== Xenopus laevis mdh2.S Malate dehydrogenase [Q6GR58] ==

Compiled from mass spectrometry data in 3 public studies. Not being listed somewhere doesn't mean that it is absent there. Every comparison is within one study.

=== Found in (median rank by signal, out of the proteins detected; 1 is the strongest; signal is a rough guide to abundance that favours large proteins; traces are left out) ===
- blastomeres	#18 of 100 (1 study)
- animal cap blastomeres	#84 of 740 (1 study)

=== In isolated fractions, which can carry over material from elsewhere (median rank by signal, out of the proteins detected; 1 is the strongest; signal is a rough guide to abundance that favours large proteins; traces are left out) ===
- egg extract, sucrose gradient fraction	#220 of 2000 (1 study)